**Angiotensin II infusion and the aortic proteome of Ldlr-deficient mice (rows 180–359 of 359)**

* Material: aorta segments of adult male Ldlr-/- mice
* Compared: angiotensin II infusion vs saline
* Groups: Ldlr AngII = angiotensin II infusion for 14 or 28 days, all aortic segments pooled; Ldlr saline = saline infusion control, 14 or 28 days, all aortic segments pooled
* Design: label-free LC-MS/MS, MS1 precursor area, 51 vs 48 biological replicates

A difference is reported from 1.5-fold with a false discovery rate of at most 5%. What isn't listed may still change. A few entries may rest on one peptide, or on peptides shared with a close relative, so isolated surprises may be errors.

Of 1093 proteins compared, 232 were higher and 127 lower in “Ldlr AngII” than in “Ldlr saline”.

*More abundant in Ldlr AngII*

| Gene | Protein id | Protein | Fold change | Consistent replicates |
| --- | --- | --- | --- | --- |
| Uso1 | Q9Z1Z0 | General vesicular transport factor p115 | 2-fold | 41/41 |
| Phgdh | Q61753 | D-3-phosphoglycerate dehydrogenase | 2-fold | 25/29 |
| Atp5mf | P56135 | ATP synthase F(0) complex subunit f, mitochondrial | 2-fold | 27/27 |
| Rab5a | Q9CQD1 | Ras-related protein Rab-5A | 2-fold | 27/29 |
| Ces1d | Q8VCT4 | Carboxylesterase 1D | 2-fold | 43/51 |
| Hsd17b4 | P51660 | Peroxisomal multifunctional enzyme type 2 | 2-fold | 31/34 |
| Mrc1 | Q61830 | Macrophage mannose receptor 1 | 2-fold | 34/41 |
| Aimp1 | Q3UZG4 | Aminoacyl tRNA synthase complex-interacting multifunctional protein 1 | 2-fold | 24/29 |
| Rps15a | P62245 | Small ribosomal subunit protein uS8 | 2-fold | 27/27 |
| Asah1 | Q9WV54 | Acid ceramidase | 2-fold | 30/35 |
| Gm6472 | J3QJZ3 |  | 2-fold | 40/47 |
| Ugdh | O70475 | UDP-glucose 6-dehydrogenase | 1.9-fold | 34/42 |
| Iqgap1 | Q9JKF1 | Ras GTPase-activating-like protein IQGAP1 | 1.9-fold | 44/49 |
| Apoa2 | P09813 | Apolipoprotein A-II | 1.9-fold | 44/50 |
| Caprin1 | Q60865 | Caprin-1 | 1.9-fold | 29/32 |
| Rpl22 | P67984 | Large ribosomal subunit protein eL22 | 1.9-fold | 28/32 |
| Ndufa3 | Q9CQ91 | NADH dehydrogenase [ubiquinone] 1 alpha subcomplex subunit 3 | 1.9-fold | 25/29 |
| Rps14 | P62264 | Small ribosomal subunit protein uS11 | 1.9-fold | 45/46 |
| Rplp1 | P47955 | Large ribosomal subunit protein P1 | 1.9-fold | 40/47 |
| Rpl8 | P62918 | Large ribosomal subunit protein uL2 | 1.9-fold | 42/46 |
| Psmd7 | P26516 | 26S proteasome non-ATPase regulatory subunit 7 | 1.9-fold | 30/37 |
| Sec22b | O08547 | Vesicle-trafficking protein SEC22b | 1.9-fold | 45/49 |
| Fgg | Q8VCM7 | Fibrinogen gamma chain | 1.9-fold | 41/51 |
| Slc16a1 | P53986 | Monocarboxylate transporter 1 | 1.9-fold | 29/36 |
| Fga | E9PV24 | Fibrinogen alpha chain | 1.9-fold | 39/51 |
| Dbt | P53395 | Lipoamide acyltransferase component of branched-chain alpha-keto acid dehydrogenase complex, mitochondrial | 1.9-fold | 25/31 |
| Snd1 | Q78PY7 | Staphylococcal nuclease domain-containing protein 1 | 1.9-fold | 41/46 |
| Mtch2 | Q791V5 | Mitochondrial carrier homolog 2 | 1.9-fold | 34/42 |
| Cisd1 | Q91WS0 | CDGSH iron-sulfur domain-containing protein 1 | 1.9-fold | 36/39 |
| Thrsp | Q62264 | Thyroid hormone-inducible hepatic protein | 1.9-fold | 36/39 |
| Mavs | Q8VCF0 | Mitochondrial antiviral-signaling protein | 1.9-fold | 23/32 |
| Cox6c | Q9CPQ1 | Cytochrome c oxidase subunit 6C | 1.9-fold | 38/45 |
| Ccn3 | Q64299 | CCN family member 3 | 1.9-fold | 21/27 |
| Arhgap1 | A2AH25 | Rho GTPase-activating protein 1 | 1.9-fold | 35/44 |
| Ppa1 | Q9D819 | Inorganic pyrophosphatase | 1.9-fold | 41/51 |
| Hsd17b12 | O70503 | Very-long-chain 3-oxoacyl-CoA reductase | 1.9-fold | 27/28 |
| Ddx17 | Q3U741 | DEAD (Asp-Glu-Ala-Asp) box polypeptide 17, isoform CRA_a | 1.8-fold | 35/36 |
| Plod3 | Q9R0E1 | Multifunctional procollagen lysine hydroxylase and glycosyltransferase LH3 | 1.8-fold | 23/27 |
| Gstz1 | Q9WVL0 | Maleylacetoacetate isomerase | 1.8-fold | 34/38 |
| Arcn1 | Q5XJY5 | Coatomer subunit delta | 1.8-fold | 42/47 |
| Sparc | P07214 | SPARC | 1.8-fold | 45/51 |
| Eprs1 | Q8CGC7 | Bifunctional glutamate/proline--tRNA ligase | 1.8-fold | 42/48 |
| Ifitm3 | Q9CQW9 | Interferon-induced transmembrane protein 3 | 1.8-fold | 41/45 |
| Anpep | P97449 | Aminopeptidase N | 1.8-fold | 41/48 |
| Ctsb | P10605 | Cathepsin B | 1.8-fold | 41/50 |
| Acot9 | Q9R0X4 | Acyl-coenzyme A thioesterase 9, mitochondrial | 1.8-fold | 23/28 |
| Grpel1 | Q99LP6 | GrpE protein homolog 1, mitochondrial | 1.8-fold | 19/26 |
| Timm9 | Q9WV98 | Mitochondrial import inner membrane translocase subunit Tim9 | 1.8-fold | 27/32 |
| Tmed9 | Q99KF1 | Transmembrane emp24 domain-containing protein 9 | 1.8-fold | 34/39 |
| Gpd2 | Q64521 | Glycerol-3-phosphate dehydrogenase, mitochondrial | 1.8-fold | 33/44 |
| Apool | Q78IK4 | MICOS complex subunit Mic27 | 1.8-fold | 32/40 |
| Snx2 | Q9CWK8 | Sorting nexin-2 | 1.8-fold | 37/43 |
| Hibch | Q8QZS1 | 3-hydroxyisobutyryl-CoA hydrolase, mitochondrial | 1.8-fold | 39/44 |
| Nans | Q99J77 | N-acetylneuraminate-9-phosphate synthase | 1.8-fold | 40/44 |
| Eef1g | Q9D8N0 | Elongation factor 1-gamma | 1.8-fold | 45/50 |
| Rpl23a | P62751 | Large ribosomal subunit protein uL23 | 1.8-fold | 30/35 |
| Hnrnpu | Q8VEK3 | Heterogeneous nuclear ribonucleoprotein U | 1.8-fold | 46/51 |
| Apoe | P08226 | Apolipoprotein E | 1.8-fold | 39/50 |
| Rpl12 | P35979 | Large ribosomal subunit protein uL11 | 1.8-fold | 50/51 |
| Rab14 | Q91V41 | Ras-related protein Rab-14 | 1.8-fold | 43/49 |
| Gm16477 | L7N202 | Uncharacterized protein | 1.7-fold | 42/44 |
| Flnb | Q80X90 | Filamin-B | 1.7-fold | 41/46 |
| Ap2a2 | P17427 | AP-2 complex subunit alpha-2 | 1.7-fold | 37/45 |
| Serbp1 | Q9CY58 | SERPINE1 mRNA-binding protein 1 | 1.7-fold | 33/42 |
| Sec23a | Q01405 | Protein transport protein Sec23A | 1.7-fold | 37/41 |
| Rps10 | P63325 | Small ribosomal subunit protein eS10 | 1.7-fold | 45/47 |
| Ppib | P24369 | Peptidyl-prolyl cis-trans isomerase B | 1.7-fold | 48/51 |
| Tubb2a | Q7TMM9 | Tubulin beta-2A chain | 1.7-fold | 43/47 |
| Pdia6 | Q3TML0 | Protein disulfide-isomerase A6 | 1.7-fold | 51/51 |
| Ctsd | P18242 | Cathepsin D | 1.7-fold | 49/51 |
| Gm10288 | D3Z3K1 |  | 1.7-fold | 49/51 |
| Rpl14 | Q9CR57 | Large ribosomal subunit protein eL14 | 1.7-fold | 36/43 |
| Clta | Q6PFA2 | Clathrin light chain A | 1.7-fold | 40/47 |
| Hadhb | Q99JY0 | Trifunctional enzyme subunit beta, mitochondrial | 1.7-fold | 38/51 |
| Stom | P54116 | Stomatin | 1.7-fold | 17/23 |
| Acly | Q3V117 | ATP-citrate synthase | 1.7-fold | 40/51 |
| Fabp4 | P04117 | Fatty acid-binding protein, adipocyte | 1.7-fold | 43/51 |
| Atp6v1b2 | P62814 | V-type proton ATPase subunit B, brain isoform | 1.7-fold | 34/41 |
| Mtco2 | P00405 | Cytochrome c oxidase subunit 2 | 1.7-fold | 38/50 |
| Glg1 | Q61543 | Golgi apparatus protein 1 | 1.7-fold | 46/48 |
| Cox4i1 | P19783 | Cytochrome c oxidase subunit 4 isoform 1, mitochondrial | 1.7-fold | 38/51 |
| Cs | Q9CZU6 | Citrate synthase, mitochondrial | 1.7-fold | 40/50 |
| Cox5a | P12787 | Cytochrome c oxidase subunit 5A, mitochondrial | 1.7-fold | 42/51 |
| Rps6 | P62754 | Small ribosomal subunit protein eS6 | 1.7-fold | 44/48 |
| Rpl13 | P47963 | Large ribosomal subunit protein eL13 | 1.7-fold | 38/45 |
| Plekho2 | Q8K124 | Pleckstrin homology domain-containing family O member 2 | 1.7-fold | 32/36 |
| Rpn1 | Q91YQ5 | Dolichyl-diphosphooligosaccharide--protein glycosyltransferase subunit 1 | 1.6-fold | 49/51 |
| Gpd1 | P13707 | Glycerol-3-phosphate dehydrogenase [NAD(+)], cytoplasmic | 1.6-fold | 38/51 |
| Wars1 | P32921 | Tryptophan--tRNA ligase, cytoplasmic | 1.6-fold | 23/28 |
| Rpl18 | P35980 | Large ribosomal subunit protein eL18 | 1.6-fold | 37/46 |
| Nme1 | P15532 | Nucleoside diphosphate kinase A | 1.6-fold | 34/40 |
| Phb1 | P67778 | Prohibitin 1 | 1.6-fold | 42/47 |
| Eci2 | Q9WUR2 | Enoyl-CoA delta isomerase 2 | 1.6-fold | 29/36 |
| Serpine2 | Q07235 | Glia-derived nexin | 1.6-fold | 33/39 |
| Rab1b | Q9D1G1 | Ras-related protein Rab-1B | 1.6-fold | 35/44 |
| Idh3g | P70404 | Isocitrate dehydrogenase [NAD] subunit gamma 1, mitochondrial | 1.6-fold | 37/50 |
| Sec13 | Q9D1M0 | Protein SEC13 homolog | 1.6-fold | 28/31 |
| Acsl1 | D3Z041 | Long-chain-fatty-acid--CoA ligase 1 | 1.6-fold | 40/51 |
| C3 | P01027 | Complement C3 | 1.6-fold | 41/51 |
| Ndufc2 | Q9CQ54 | NADH dehydrogenase [ubiquinone] 1 subunit C2 | 1.6-fold | 33/40 |
| Cox6b1 | P56391 | Cytochrome c oxidase subunit 6B1 | 1.6-fold | 35/50 |
| Npm1 | Q61937 | Nucleophosmin | 1.6-fold | 41/46 |
| Cd36 | Q08857 | Platelet glycoprotein 4 | 1.6-fold | 39/48 |
| Lamtor3 | O88653 | Ragulator complex protein LAMTOR3 | 1.6-fold | 22/29 |
| Aldh4a1 | Q8CHT0 | Delta-1-pyrroline-5-carboxylate dehydrogenase, mitochondrial | 1.6-fold | 41/49 |
| Rps27 | Q6ZWU9 | Small ribosomal subunit protein eS27 | 1.6-fold | 29/39 |
| Rpl7 | P14148 | Large ribosomal subunit protein uL30 | 1.6-fold | 41/46 |
| Snrpd2 | P62317 | Small nuclear ribonucleoprotein Sm D2 | 1.6-fold | 20/28 |
| Mccc2 | Q3ULD5 | Methylcrotonoyl-CoA carboxylase beta chain, mitochondrial | 1.6-fold | 33/36 |
| Bsg | P18572 | Basigin | 1.6-fold | 40/45 |
| Atp6v1a | P50516 | V-type proton ATPase catalytic subunit A | 1.6-fold | 42/47 |
| Tmed10 | Q9D1D4 | Transmembrane emp24 domain-containing protein 10 | 1.6-fold | 45/49 |
| Col4a1 | P02463 | Collagen alpha-1(IV) chain | 1.6-fold | 40/46 |
| Acadvl | P50544 | Very long-chain specific acyl-CoA dehydrogenase, mitochondrial | 1.6-fold | 35/50 |
| Cat | P24270 | Catalase | 1.6-fold | 43/51 |
| Rps3a2 | D3Z6C3 | 40S ribosomal protein S3a | 1.6-fold | 48/50 |
| Lap3 | Q9CPY7 | Cytosol aminopeptidase | 1.6-fold | 31/38 |
| Eci1 | P42125 | Enoyl-CoA delta isomerase 1, mitochondrial | 1.6-fold | 39/51 |
| Rab7a | P51150 | Ras-related protein Rab-7a | 1.6-fold | 39/46 |
| Crat | P47934 | Carnitine O-acetyltransferase | 1.6-fold | 29/37 |
| Q8VE95 | Q8VE95 | UPF0598 protein C8orf82 homolog | 1.6-fold | 21/27 |
| Eef1b | O70251 | Elongation factor 1-beta | 1.6-fold | 34/41 |
| Psmc5 | P62196 | 26S proteasome regulatory subunit 8 | 1.6-fold | 23/28 |
| Pgd | Q9DCD0 | 6-phosphogluconate dehydrogenase, decarboxylating | 1.6-fold | 43/51 |
| Ddost | O54734 | Dolichyl-diphosphooligosaccharide--protein glycosyltransferase 48 kDa subunit | 1.6-fold | 37/43 |
| Rbp4 | H7BWY6 | Retinol-binding protein 4 | 1.5-fold | 27/36 |
| Prdx3 | P20108 | Thioredoxin-dependent peroxide reductase, mitochondrial | 1.5-fold | 41/49 |
| Ndufb10 | Q9DCS9 | NADH dehydrogenase [ubiquinone] 1 beta subcomplex subunit 10 | 1.5-fold | 34/46 |
| Aifm1 | Q9Z0X1 | Apoptosis-inducing factor 1, mitochondrial | 1.5-fold | 33/44 |
| Ldha | G5E8N5 | L-lactate dehydrogenase | 1.5-fold | 48/51 |
| Cox6a1 | Q9DCW5 | Cytochrome c oxidase subunit 6A, mitochondrial | 1.5-fold | 39/49 |
| Rpl26 | P61255 | Large ribosomal subunit protein uL24 | 1.5-fold | 35/41 |
| Ubqln2 | Q9QZM0 | Ubiquilin-2 | 1.5-fold | 13/17 |
| Ctsz | Q9WUU7 | Cathepsin Z | 1.5-fold | 34/42 |
| Mfap5 | Q9QZJ6 | Microfibrillar-associated protein 5 | 1.5-fold | 34/45 |
| Ak2 | Q9WTP6 | Adenylate kinase 2, mitochondrial | 1.5-fold | 45/49 |
| Snx6 | Q6P8X1 | Sorting nexin-6 | 1.5-fold | 40/47 |
| Rpl24 | Q8BP67 | Large ribosomal subunit protein eL24 | 1.5-fold | 41/46 |
| Aldh9a1 | Q9JLJ2 | 4-trimethylaminobutyraldehyde dehydrogenase | 1.5-fold | 26/30 |
| Dlat | Q8BMF4 | Dihydrolipoyllysine-residue acetyltransferase component of pyruvate dehydrogenase complex, mitochondrial | 1.5-fold | 35/48 |
| Ndufs1 | Q91VD9 | NADH-ubiquinone oxidoreductase 75 kDa subunit, mitochondrial | 1.5-fold | 38/47 |
| Timm13 | P62075 | Mitochondrial import inner membrane translocase subunit Tim13 | 1.5-fold | 30/40 |

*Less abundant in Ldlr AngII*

| Symbol | Protein id | Name | Fold change | Consistent replicates |
| --- | --- | --- | --- | --- |
| Epn2 | J3QNT7 | Epsin-2 | 1.7-fold | 7/8 |
| Dmd | P11531 | Dystrophin | 1.7-fold | 14/17 |
| Fblim1 | Q71FD7 | Filamin-binding LIM protein 1 | 1.7-fold | 42/51 |
| Cdc37 | Q61081 | Hsp90 co-chaperone Cdc37 | 1.7-fold | 39/46 |
| Gstm2 | P15626 | Glutathione S-transferase Mu 2 | 1.7-fold | 49/50 |
| Map1b | P14873 | Microtubule-associated protein 1B | 1.7-fold | 24/30 |
| Nptn | P97300 | Neuroplastin | 1.7-fold | 37/38 |
| Gm20431 | E9PY39 | Protein Gm20431 | 1.7-fold | 10/13 |
| Lum | P51885 | Lumican | 1.7-fold | 41/51 |
| Ak1 | Q9R0Y5 | Adenylate kinase isoenzyme 1 | 1.7-fold | 49/51 |
| Efemp1 | Q8BPB5 | EGF-containing fibulin-like extracellular matrix protein 1 | 1.6-fold | 40/50 |
| Msrb3 | Q8BU85 | Methionine-R-sulfoxide reductase B3, mitochondrial | 1.6-fold | 21/25 |
| Rbbp9 | O88851 | Serine hydrolase RBBP9 | 1.6-fold | 25/30 |
| Pgrmc1 | O55022 | Membrane-associated progesterone receptor component 1 | 1.6-fold | 14/19 |
| Lims2 | Q91XD2 | LIM and senescent cell antigen-like-containing domain protein 2 | 1.6-fold | 17/20 |
| Endod1 | Q8C522 | Endonuclease domain-containing 1 protein | 1.6-fold | 35/44 |
| Lmna | P48678 | Prelamin-A/C | 1.6-fold | 47/51 |
| Tgm2 | P21981 | Protein-glutamine gamma-glutamyltransferase 2 | 1.6-fold | 44/51 |
| Cnn2 | Q08093 | Calponin-2 | 1.6-fold | 47/51 |
| Banf1 | O54962 | Barrier-to-autointegration factor | 1.6-fold | 45/49 |
| Cdh13 | Q9WTR5 | Cadherin-13 | 1.6-fold | 39/51 |
| Lmod1 | F8VPR1 | Leiomodin-1 | 1.6-fold | 41/46 |
| Itgb1 | P09055 | Integrin beta-1 | 1.6-fold | 49/51 |
| H1-4 | P43274 | Histone H1.4 | 1.6-fold | 44/51 |
| Mrvi1 | G5E8V5 | MRV integration site 1, isoform CRA_b | 1.6-fold | 24/28 |
| Cstb | Q62426 | Cystatin-B | 1.6-fold | 38/44 |
| Bag3 | Q9JLV1 | BAG family molecular chaperone regulator 3 | 1.6-fold | 31/38 |
| Wdr1 | O88342 | WD repeat-containing protein 1 | 1.6-fold | 44/51 |
| Sgcb | P82349 | Beta-sarcoglycan | 1.6-fold | 30/36 |
| Hist2h2aa1 | Q6GSS7 | Histone H2A type 2-A | 1.6-fold | 38/51 |
| Abi3bp | Q59IW6 | Protein Abi3bp | 1.6-fold | 17/21 |
| Pfkp | Q8C605 | 6-phosphofructokinase | 1.6-fold | 12/16 |
| Coro1c | Q9WUM4 | Coronin-1C | 1.5-fold | 45/51 |
| Pacsin2 | Q9WVE8 | Protein kinase C and casein kinase substrate in neurons protein 2 | 1.5-fold | 45/47 |
| Phpt1 | Q9DAK9 | 14 kDa phosphohistidine phosphatase | 1.5-fold | 30/36 |
| Cfl2 | P45591 | Cofilin-2 | 1.5-fold | 35/44 |
| Utrn | E9Q6R7 | Protein Utrn | 1.5-fold | 32/44 |
| Park7 | Q99LX0 | Parkinson disease protein 7 homolog | 1.5-fold | 42/51 |